LPE P-16:0

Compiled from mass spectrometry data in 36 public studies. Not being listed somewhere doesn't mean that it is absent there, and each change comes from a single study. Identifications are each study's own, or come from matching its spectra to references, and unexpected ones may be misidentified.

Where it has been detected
blood plasma (Mus musculus)  6 studies
blood plasma (Homo sapiens)  3 studies
blood serum (Homo sapiens)  3 studies
cerebrum (Mus musculus)  2 studies
right ventricle (Ovis aries)  2 studies
cultured cells (Trypanosoma brucei brucei)  2 studies
17CM98 cells (Canis lupus familiaris)  1 study
Abram cells (Canis lupus familiaris)  1 study
Angus cells (Canis lupus familiaris)  1 study
Bliley cells (Canis lupus familiaris)  1 study
C2 cells (Canis lupus familiaris)  1 study
CML10C2 cells (Canis lupus familiaris)  1 study
CML6M cells (Canis lupus familiaris)  1 study
CMT12 cells (Canis lupus familiaris)  1 study
CMT27 cells (Canis lupus familiaris)  1 study
CTAC cells (Canis lupus familiaris)  1 study
Cindy-HSA cells (Canis lupus familiaris)  1 study
D17 cells (Canis lupus familiaris)  1 study
DH82 cells (Canis lupus familiaris)  1 study
Den-HSA cells (Canis lupus familiaris)  1 study
Gracie cells (Canis lupus familiaris)  1 study
HMPOS cells (Canis lupus familiaris)  1 study
Jones cells (Canis lupus familiaris)  1 study
Kinsey cells (Canis lupus familiaris)  1 study
McKinley cells (Canis lupus familiaris)  1 study
Nike cells (Canis lupus familiaris)  1 study
OS24 cells (Canis lupus familiaris)  1 study
OSA8 cells (Canis lupus familiaris)  1 study
PARKS cells (Canis lupus familiaris)  1 study
SB cells (Canis lupus familiaris)  1 study
STSA-1 cells (Canis lupus familiaris)  1 study
Tyler1 cells (Canis lupus familiaris)  1 study
Tyler2 cells (Canis lupus familiaris)  1 study
Yamane cells (Canis lupus familiaris)  1 study
subcutaneous adipose tissue (Homo sapiens)  1 study
visceral adipose tissue (Homo sapiens)  1 study
aortic valve (Homo sapiens)  1 study
frontal cortex (Homo sapiens)  1 study
HT-1080 cells (Homo sapiens)  1 study
lung (Mus musculus)  1 study
cecal contents (Mus musculus)  1 study
cecal contents (Mus musculus with Clostridioides difficile)  1 study
heart (Mus musculus)  1 study
cecum (Mus musculus)  1 study
cecum (Mus musculus with Bacteroides thetaiotaomicron)  1 study
blood (Mus musculus)  1 study
feces (Mus musculus)  1 study
entorhinal cortex (Mus musculus)  1 study
primary visual cortex (Mus musculus)  1 study
macrophages (Mus musculus)  1 study
heart ventricle (Mus musculus)  1 study
spinal cord (Mus musculus)  1 study
liver (Mus musculus)  1 study
brain (Mus musculus)  1 study
optic tectum (Xenopus laevis)  1 study

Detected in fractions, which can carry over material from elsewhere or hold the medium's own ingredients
frontal cortex, extracellular vesicles (Homo sapiens)  2 studies
skeletal muscle, mitochondria (Homo sapiens)  1 study
heart, mitochondria (Mus musculus)  1 study
kidney cortex, mitochondria (Rattus norvegicus)  1 study

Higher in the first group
tricuspid aortic valve tissue from female patients with fibro-calcific aortic valve disease; fibrotic vs mildly diseased section: 2.6× (n=6)
tricuspid aortic valve tissue from female patients with fibro-calcific aortic valve disease; calcific vs mildly diseased section: 3.3× (n=6)
tricuspid aortic valve tissue from male patients with fibro-calcific aortic valve disease; calcific vs mildly diseased section: 1.5× (n=8)
blood plasma of 26-week-old female mice; alkylglycerol diet vs standard chow, in dilated cardiomyopathy: 1.7× (n=7)
cecal content of cefoperazone-treated adult C57BL/6 mice; 30 h after C. difficile challenge vs before challenge: 4.2× (n=7)
ventricles of 26-week-old female mice; alkylglycerol diet vs standard chow, in dilated cardiomyopathy: 1.6× (n=7)
ventricles of 26-week-old male mice; alkylglycerol diet vs standard chow, in dilated cardiomyopathy: 1.6× (n=8)

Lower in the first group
EDTA blood plasma of 10-month-old male db/db mice vs EDTA blood plasma of 10-month-old male db/m mice; db/db diabetic vs db/m control, both at daytime (ZT5): 1.7× (n=4)
serum of adult humans with gallstone disease vs serum of adult humans; gallstone disease with Liver-Gallbladder Damp-Heat syndrome vs healthy: 1.8× (n=28)

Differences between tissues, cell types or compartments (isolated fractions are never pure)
Mus musculus tissue homogenate supernatant; galea vs brain, day 3 post-infection: 2.5× higher (n=5)